# inx-5, Innexin-5, Caenorhabditis elegans [Q23027]

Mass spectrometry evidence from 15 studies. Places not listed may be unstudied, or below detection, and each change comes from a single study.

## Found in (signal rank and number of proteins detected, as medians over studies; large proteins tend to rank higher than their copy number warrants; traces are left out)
- young adult: #680 of 5400 (1 study)
- L4 larva: #1300 of 6000 (1 study)
- whole animal: #1800 of 5500 (2 studies, 1700 to 1900)
- whole body: #1900 of 5200 (6 studies, 1300 to 2500)
- whole organism: #2000 of 3800 (5 studies, 1100 to 2200)

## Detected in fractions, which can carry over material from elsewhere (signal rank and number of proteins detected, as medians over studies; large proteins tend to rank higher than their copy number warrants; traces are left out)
- L4 larva, mitochondria: #980 of 5900 (1 study)

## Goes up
- insoluble protein aggregates from Caenorhabditis elegans; day 6 vs day 0, wild type: 1.8× (n=3)
- whole adult C. elegans worms; day 15 vs day 1 of adulthood, wild type: 2.1× (n=4)

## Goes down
- whole adult C. elegans worms; daf-2(e1370) vs wild type, both at day 15 of adulthood: 1.5× (n=4)